Title: Arabidopsis thaliana ATP-dependent Clp protease proteolytic subunit 6, chloroplastic (CLPP6) [Q9SAA2]

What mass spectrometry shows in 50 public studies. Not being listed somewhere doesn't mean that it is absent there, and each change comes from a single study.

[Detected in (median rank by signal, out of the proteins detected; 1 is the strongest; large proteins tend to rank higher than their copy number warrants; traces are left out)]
  whole plant | #800 of 4600 (5 studies, 440 to 1600)
  seed | #1200 of 7800 (1 study)
  seedling | #840 of 3800 (19 studies, middle half 700 to 1200)
  rosette | #820 of 3100 (4 studies, 420 to 1300)
  shoot | #1200 of 4400 (5 studies, 790 to 1200)
  seedling (Arabidopsis thaliana with Actinacidiphila bryophytorum) | #880 of 2400 (1 study)
  seedling (Arabidopsis thaliana with Actinacidiphila cocklensis) | #900 of 2400 (1 study)
  leaf | #1100 of 2700 (12 studies, middle half 860 to 1200)
  leaf epidermis | #1600 of 3700 (1 study)
  dry seed | #1400 of 2800 (1 study)
  leaf epidermis (Arabidopsis thaliana with Fusarium graminearum) | #1600 of 3600 (1 study)
  root | #2600 of 6600 (5 studies, 1500 to 4800)
  cell suspension culture | #3100 of 4800 (1 study)

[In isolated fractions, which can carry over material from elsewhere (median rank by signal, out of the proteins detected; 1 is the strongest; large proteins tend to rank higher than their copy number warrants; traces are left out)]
  seed, polysomes | #570 of 5300 (1 study)
  seed, monosomes | #1800 of 6300 (1 study)

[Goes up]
  whole seedlings of Arabidopsis thaliana Col-0 grown 3 days in the dark; 24 h white light vs 0 h (etiolated): 2x (n=3)
  whole seedlings of Arabidopsis thaliana Col-0 grown 3 days in the dark; 48 h white light vs 0 h (etiolated): 2.1x (n=3)
  whole seedlings of Arabidopsis thaliana Col-0 grown 3 days in the dark; 72 h white light vs 0 h (etiolated): 3.2x (n=3)
  whole seedlings of Arabidopsis thaliana Col-0 grown 3 days in the dark; 96 h white light vs 0 h (etiolated): 3.5x (n=3)

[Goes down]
  leaves of hydroponically grown Arabidopsis thaliana plants carrying dexamethasone-inducible HvCKX2 (DEX:CKX); cold (5 °C, 7 days) in the dark vs 20 °C at standard light, both with dexamethasone: 2.4x
  roots of Arabidopsis thaliana Col-0 seedlings; 300 mM mannitol vs control, 24 h: 3.3x (n=4)
  seeds of Arabidopsis thaliana accession Cvi-0 vs seeds of Arabidopsis thaliana accession Col-0; Cvi-0 vs Col-0, imbibed seeds, monosomal fraction: 2.1x (n=3)
  6-day-old Arabidopsis thaliana Col-0 seedlings; lincomycin vs untreated, in Col-0: 1.7x (n=3)